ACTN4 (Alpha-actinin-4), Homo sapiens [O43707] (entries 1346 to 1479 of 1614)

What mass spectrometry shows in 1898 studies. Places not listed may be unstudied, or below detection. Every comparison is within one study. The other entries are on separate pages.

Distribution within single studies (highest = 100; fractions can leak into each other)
- foreskin fibroblasts 100, embryoid bodies 52, embryonic stem cells 37
- foreskin fibroblasts 100, embryoid bodies 69, embryonic stem cells 43
- SUP-B15 cells cell surface 100, TOM-1 cells cell surface 96, SEM cells cell surface 95, REH cells cell surface 52, down to RS4;11 cells cell surface 28
- SET-2 cells 100, UT-7 cells 92, PL-21 cells 89, THP-1 cells 78, down to Kasumi-1 cells 30
- SK-MEL-1 cells 100, A375 cells 89, RPMI-7951 cells 84, SH-4 cells 60, down to SK-MEL-3 cells 49
- TALL-104 cells 100, SUP-B15 cells 58, TMD5 cells 51, COG-LL-394h cells 51, down to PF-382 cells 25
- SU.86.86 cells 100, COR-L24 cells 51, TT cells 36, KYSE-270 cells 29
- foreskin fibroblasts 100, 2102Ep cells 52, embryonic stem cells 42
- Caco-2 cells membranes 100, PNT2 cells membranes 30, SK-BR-3 cells membranes 15
- iPSC-derived endothelial cells 100, HUVEC 99, induced pluripotent stem cells 28
- CAL-33 cells 100, SK-N-AS cells 42, HEK293T cells 30, Jurkat cells 20
- HEK293T cells 100, Jurkat cells 47, CAL-33 cells 22, SK-N-AS cells 19
- stromal vascular fraction 100, white adipose tissue 80, adipocytes 40
- RPE1 cells 100, HCT116 cells 48, U2OS cells 35, HEK293T cells 17
- SNU-387 cells 100, Huh7 cells 73, SNU-182 cells 72, Hep3B cells 53, down to PLC/PRF/5 cells 23
- BLM cells 100, SK-MEL-147 cells 84, LPS141 cells 78, NCI-H1975 cells 60, down to Jurkat cells 14
- U266 cells extracellular vesicles 100, MM.1S cells extracellular vesicles 96, H929 cells extracellular vesicles 31
- SW1990 cells 100, Panc 10.05 cells 73, PANC-1 cells 70, HPAC cells 49, down to MIA PaCa-2 cells 16
- A549 cells 100, GAMG cells 57, HepG2 cells 46, K562 cells 28, down to RKO cells 11
- SNU-387 cells 100, Huh7 cells 74, SNU-182 cells 73, Hep3B cells 53, down to PLC/PRF/5 cells 23
- NCI-H1975 cells culture medium 100, NCI-H23 cells culture medium 50, NCI-H1437 cells culture medium 49
- GIN31 cells 100, astrocytes 60, GIN8 cells 50, GIN28 cells 32
- KURAMOCHI cells 100, SK-OV-3 cells 48, OVSAHO cells 39, NIH:OVCAR-3 cells 36, down to A2780 cells 5
- bone marrow reticulocytes 100, reticulocytes 1, red blood cells 1
- gastric tumor stroma 100, gastric tumor tissue immune cells 38, gastric tumor tissue 28
- fractions of neural stem cells: nucleus 100, whole 27, cytosol 19
- MDA-MB-231 cells 100, BT-549 cells 72, MCF10A cells 44
- fractions of HEK293T cells: whole 100, microsomes 61, REEP5-positive ER membrane vesicles 42
- fractions of HEK293T cells: whole 100, SEC61b-positive ER membrane vesicles 71, microsomes 54
- fractions of aorta: anion exchange early peak 100, anion exchange late peak 65, whole extract 23
- fractions of aorta: anion exchange late peak 100, whole extract 40, heparin cation exchange peak 22
- fractions of MDA-MB-231 cells: large extracellular vesicles 100, motile vesicles 68, blebbisomes 53, small extracellular vesicles 7

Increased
- human 22Rv1 prostate cancer cells | PeS-9 (4 µM, 48 h) vs DMSO vehicle | 2x (n=3)
- human A673 Ewing sarcoma cells with doxycycline-inducible EWSR1-FLI1 shRNA | doxycycline-induced EWSR1-FLI1 knockdown vs untreated | 1.7x (n=3)
- chromatin fraction of human BLaER1 cells | 24 h after induction vs uninduced, both DMSO vehicle | 1.7x (n=3)
- blood plasma fractions of elderly patients after depletion of abundant proteins | activated platelet-rich plasma vs platelet-poor plasma | 8.5x (n=32)
- human bone marrow reticulocytes vs human circulating reticulocytes isolated from peripheral blood | bone marrow (immature) reticulocytes vs circulating reticulocytes | 220x (n=4)
- human BT-549 breast cancer cells vs human MCF-10A breast epithelial cells | BT-549 triple-negative breast cancer cells vs non-tumorigenic MCF-10A cells | 1.6x (n=9)
- human Calu-3 cells | SARS-CoV-2 infection (24 h) vs mock | 2x (n=3)
- cerebrospinal fluid from human patients | subarachnoid hemorrhage vs control | 1.7x (n=4)
- embryoid bodies differentiated from human H9 embryonic stem cells vs human H9 embryonic stem cells | embryoid body differentiation vs undifferentiated stem cells | 1.4x (n=3)
- embryoid bodies differentiated from human HS980 embryonic stem cells vs human HS980 embryonic stem cells | embryoid body differentiation vs undifferentiated stem cells | 1.6x (n=3)
- human H9 embryonic stem cells grown on Matrigel after passage on mouse feeder fibroblasts | DAP5 shRNA knockdown vs non-targeting shRNA | 1.6x (n=4)
- human EW-1 Ewing sarcoma cells with doxycycline-inducible EWSR1-FLI1 shRNA | doxycycline-induced EWSR1-FLI1 knockdown vs untreated | 1.5x (n=3)
- human EW-7 Ewing sarcoma cells with doxycycline-inducible EWSR1-FLI1 shRNA | doxycycline-induced EWSR1-FLI1 knockdown vs untreated | 1.6x (n=3)
- human GSC456 glioblastoma stem cells | YRDC knockdown vs control knockdown, both in high threonine medium | 1.4x (n=4)
- human HAP1 cells | USP18 knockout vs wild type, both treated with IFN | 1.8x (n=3)
- human HAP1 cells | IFNα2a vs untreated, in USP18 knockout | 1.8x (n=3)
- human HCC827 lung adenocarcinoma cells | gefitinib-resistant HCC827/GR vs parental HCC827 | 1.8x (n=3)
- human HCT116 colorectal cancer cells | CSC-enriched spheroids in serum-free 3D culture vs adherent parental cells in serum-containing medium | 2x (n=3)
- left ventricular myocardium of adult women | non-peripartum cardiomyopathy vs healthy donors | 1.7x (n=4)
- human HEK293 cells | ATP5F1B knockout vs wild type | 2.1x (n=3)
- human HEK293 cells | SDHA knockout vs control | 1.9x (n=3)
- human HEK293T cells | chronic heat stress 39 °C for 4 days vs 37 °C, wild type | 1.9x (n=3)
- human HEK293T cells | chronic heat stress 39 °C for 4 days vs 37 °C, Hsp90α knockout | 2.6x (n=3)
- human HEK293T cells | chronic heat stress 39 °C for 4 days vs 37 °C, Hsp90β knockout | 2x (n=3)
- culture medium of differentiated human HepaRG cells | 10 µM tebufenpyrad (24 h) vs DMSO solvent control | 3.2x (n=3)
- human induced pluripotent stem cells undergoing hepatogenic differentiation | day 12 of HC3X differentiation vs day 0 undifferentiated | 3.7x (n=4)
- human induced pluripotent stem cells undergoing hepatogenic differentiation | day 20 of HC3X differentiation vs day 0 undifferentiated | 3.7x (n=4)
- human HFFF-TERT fibroblasts, cell-surface glycoprotein enrichment | vaccinia virus infection (18 h) vs mock | 1.9x (n=2)
- human HT-1080 fibrosarcoma cells | miR-940 overexpression vs control pre-miR transfection | 1.7x (n=4)
- human Huh7.5 hepatoma cells transduced with lentivirus | Zika virus infection vs mock, in empty-vector control cells | 1.6x (n=4)
- induced hepatocytes differentiated from human iPSCs in culture vs human induced pluripotent stem cells | induced hepatocytes vs iPSCs, both control | 2.3x (n=5)
- H9 human embryonic stem cells differentiating into induced neurons by NGN2 induction | day 1 vs day 0 of neuronal differentiation | 3.9x (n=2)
- H9 human embryonic stem cells differentiating into induced neurons by NGN2 induction | day 2 vs day 0 of neuronal differentiation | 5.8x (n=2)
- H9 human embryonic stem cells differentiating into induced neurons by NGN2 induction | day 4 vs day 0 of neuronal differentiation | 5.4x (n=2)
- H9 human embryonic stem cells differentiating into induced neurons by NGN2 induction | day 6 vs day 0 of neuronal differentiation | 5.8x (n=2); this study has 3 more such comparisons
- human iPSC-derived NGN2-induced glial-free excitatory neurons (igNeurons) differentiated from iPSCs | 9 days of differentiation vs undifferentiated iPSCs | 1.9x (n=3)
- human ChiPS4 induced pluripotent stem cells | ML792 (400 nM, 48 h) vs DMSO vehicle | quantified only in ML792 48 h (n=4)
- decellularized extracellular matrix deposited by iPSC-derived cardiac fibroblasts | pro-fibrotic conditions (no bFGF, higher seeding density) vs control (bFGF) | 5.2x (n=3)
- human iPSC-derived cardiomyocytes | day 60 vs day 5 of maturation, cTnC D65A mutant | 3.9x (n=3)
- human iPSC-derived endothelial cells vs human induced pluripotent stem cells | iPSC-derived endothelial cells (day 21) vs undifferentiated iPSCs | 3.5x (n=3)
- human induced pluripotent stem cells differentiated into keratinocytes in culture | day 17 of differentiation vs day 0 | 3.9x (n=5)
- human KOLF2.1J iPSCs differentiated into neurons in culture | day 3 of neuronal differentiation vs undifferentiated iPSCs | 1.7x (n=5)
- human KOLF2.1J iPSCs differentiated into neurons in culture | day 7 of neuronal differentiation vs undifferentiated iPSCs | 1.5x (n=5)
- human KOLF2.1J iPSCs differentiated into neurons in culture | day 10 of neuronal differentiation vs undifferentiated iPSCs | 1.7x (n=5)
- human KOLF2.1J iPSCs differentiated into neurons in culture | day 14 of neuronal differentiation vs undifferentiated iPSCs | 1.6x (n=5)
- human NGN3-inducible iPSC-derived neurons (NGN3m line) differentiated in culture | day 5 vs day 0 of doxycycline-induced NGN3 differentiation | 1.7x (n=3)
- human Ff-I01 iPSCs differentiated into hepatocyte-like cells in 2D culture | day 13 of differentiation vs day 0 iPSCs | 2x (n=3)
- human Ff-I01 iPSCs differentiated into hepatocyte-like cells in 2D culture | day 17 of differentiation vs day 0 iPSCs | 2.5x (n=2)
- human K029A melanoma cells | chronic BRAF-inhibitor resistant vs parental, both DMSO-treated | 1.9x (n=3)
- left ventricular myocardium of human hearts | HFrEF with right ventricular dysfunction vs non-failing donor hearts | 1.8x (n=10)
- RIPA-soluble protein fraction of human liver tissue | severe alcohol-related hepatitis vs healthy liver | 1.5x (n=11)
- human LNCaP cells grown in charcoal-stripped serum medium | 10 nM R1881 vs ethanol vehicle | 1.6x (n=3)
- membrane proteins from human lung adenocarcinoma cell lines | CL1-5 cell line vs CL1-0 cell line | 1.6x (n=3)
- human MCF7 breast cancer cells | tamoxifen-resistant (TAMR) vs parental, both serum-starved and unstimulated | 1.7x (n=3)
- serum-free culture medium of human MDA-MB-231 breast cancer cells | palbociclib (7 days) vs DMSO | 1.4x (n=3)
- human MDA-MB-231 breast cancer cells vs human MCF-10A breast epithelial cells | MDA-MB-231 triple-negative breast cancer cells vs non-tumorigenic MCF-10A cells | 2.2x (n=9)
- human MHH-ES-1 Ewing sarcoma cells with doxycycline-inducible EWSR1-FLI1 shRNA | doxycycline-induced EWSR1-FLI1 knockdown vs untreated | 1.9x (n=3)
- human MO3.13 oligodendroglial cell line | PMA (96 h) vs untreated | 1.6x (n=3)
- human MO3.13 oligodendroglial cell line | PMA vs untreated | 1.9x (n=3)
- in vitro polarized macrophages derived from blood monocytes of healthy donors | M1 polarization (LPS + IFN-gamma) vs M2 polarization (IL-4 + IL-13) | 1.5x (n=3)
- human PANC-1 pancreatic cancer cells | RMC-7977 (168 h) vs DMSO | 1.8x (n=3)
- formalin-fixed paraffin-embedded pancreas tissue from people | pancreatic ductal adenocarcinoma vs normal | 2.2x (n=9)
- pancreatic cells differentiated in vitro from human embryonic stem cell line HUES8 | day 59 duct-like organoids vs day 13 pancreatic progenitors | 1.8x (n=3)
- human induced pluripotent stem cell-derived retinal pigment epithelium monolayers | 12 h after enzymatic dissociation vs undissociated monolayer | 1.3x (n=3)
- human induced pluripotent stem cell-derived retinal pigment epithelium monolayers | 48 h after enzymatic dissociation vs undissociated monolayer | 1.6x (n=3)
- patient-derived SU-DIPGXIII diffuse midline glioma cells | FB23-2 (8 µM, 24 h) vs DMSO | 3.5x (n=3)
- human SUM159 breast cancer cells | MZ1-resistant vs parental | 1.8x (n=4)
- postoperative abdominal drain fluid from patients after pancreatic surgery | postoperative leakage vs no leakage, day 3 after surgery | 1.7x (n=14)
- human umbilical vein endothelial cells (HUVEC) cultured under flow or static conditions | laminar shear stress vs static | 1.5x (n=4)
- human WI-38 fibroblast cells | aging vs control | 1.7x

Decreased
- human 22Rv1 prostate cancer cells vs human RWPE-1 benign prostate epithelial cells | 22Rv1 prostate cancer cells vs benign RWPE-1 cells, both in MEM | 2.4x (n=3)
- primary human brain astrocytes cultured from healthy cortical tissue | HIV-1 and SARS-CoV-2 co-infection vs mock | 1.4x (n=3)
- extracellular vesicles isolated from the interstitium of human colon tissue | colon tumour vs non-tumour mucosa | 2.5x (n=10)
- cortical neurons differentiated from human induced pluripotent stem cells vs neural progenitor cells differentiated from human induced pluripotent stem cells | neurons vs neural progenitor cells | 4x (n=6)
- 10-week cortical organoids differentiated from human induced pluripotent stem cells vs human induced pluripotent stem cells (UCLiOO017-A-1 line) | cortical organoids (IDMA medium) vs undifferentiated iPSCs | 3.4x (n=3)
- 10-week cortical organoids differentiated from human induced pluripotent stem cells vs human induced pluripotent stem cells (UCLiOO017-A-1 line) | cortical organoids (BrainPhys medium) vs undifferentiated iPSCs | 4.2x (n=3)
- conditioned medium of human H1299 leader subpopulation cells vs conditioned medium of human H1299 follower subpopulation cells | leader vs follower subpopulation | 2.5x (n=4)
- secreted proteins in serum-free culture supernatant of primary human dermal fibroblasts | P2 + P5 peptides vs untreated | 1.5x (n=3)
- normal human dermal fibroblasts cultured in vitro | conversion into adipocyte-like cells vs non-converted fibroblasts | 1.5x (n=6)
- human neural stem cells differentiated in culture for 14 days vs human neural stem cells in culture | 14 days of differentiation (PBS) vs undifferentiated | 1.8x (n=3)
- human neocortex-derived neuroepithelial stem cell cultures | 60 days of differentiation vs undifferentiated stem cells | 1.8x (n=3)
- human neocortex-derived neuroepithelial stem cell cultures | 90 days of differentiation vs undifferentiated stem cells | 3.4x (n=3)
- human neocortex-derived neuroepithelial stem cell cultures | 120 days of differentiation vs undifferentiated stem cells | 1.5x (n=2)
- primary normal human epidermal keratinocytes (NHEK) expanded in culture | UVA irradiation (7 days) vs unirradiated | 1.8x (n=3)
- human HEK293T cells | chronic heat stress 39 °C for 1 day vs 37 °C, wild type | 2.3x (n=3)
- human induced pluripotent stem cells undergoing hepatogenic differentiation | day 12 of hepatogenic differentiation vs day 0 undifferentiated | 1.9x (n=4)
- human HFF-1 foreskin fibroblasts | HCMV infection (48 h) vs mock, in wild-type cells | 1.5x (n=4)
- human HFF-1 foreskin fibroblasts | HCMV infection (72 h) vs mock, in wild-type cells | 1.8x (n=4)
- human HFF-1 foreskin fibroblasts | HCMV infection (72 h) vs mock, in ZAP knockout cells | 1.6x (n=4)
- human Huh7 hepatoma cells | MERS-CoV infection (24 h) vs mock | 1.3x (n=3)
- human imBMEP-A immortalized bone marrow erythroid progenitor cells | day 7 vs day 0 of differentiation | 2.4x (n=8)
- human hiPSC-derived Ngn2-induced neurons vs human hiPSCs | Ngn2-induced neurons (18 days) vs hiPSCs | 1.8x (n=2)
- human iPSC-derived cells carrying doxycycline-inducible NGN2, cultured feeder-free | day 14 of neuronal induction vs undifferentiated iPSCs | 1.7x (n=3)
- human induced pluripotent stem cells 201B7 vs human dermal fibroblasts HDF1388 in culture | iPSC 201B7 vs parental dermal fibroblasts | 2.7x (n=3)
- infrarenal abdominal aorta tissue from human adults | aneurysm tissue without thrombus vs control aorta | 2.8x (n=5)
- human Ff-I01 iPSCs differentiated into hepatocyte-like cells in 2D culture | day 7 of differentiation vs day 0 iPSCs | 2.1x (n=3)
- human Ff-I01 iPSCs differentiated into hepatocyte-like cells in 2D culture | day 9 of differentiation vs day 0 iPSCs | 1.5x (n=3)
- lysosomes isolated by Lyso-IP from human K562 CRISPRi cells (total lysosomal extract) | ATP6V1E1 knockdown vs non-targeting control | 3.5x (n=3)
- adjacent non-tumour kidney tissue from patients with chromophobe renal cell carcinoma | chromophobe renal cell carcinoma tumour vs adjacent healthy kidney tissue | 1.6x (n=10)
- immortalized human KM155C25 skeletal muscle satellite cells | differentiation day 4 (96 h) vs proliferating myoblasts (day -1) | 1.3x (n=3)
- human LNCaP prostate cancer cells vs human RWPE-1 benign prostate epithelial cells | LNCaP prostate cancer cells vs benign RWPE-1 cells, both in MEM | 4x (n=3)
- human MCF-7 breast cancer cells FACS-sorted from 3D spheroids | co-culture with neural progenitor cells vs spheroids alone | 1.5x (n=4)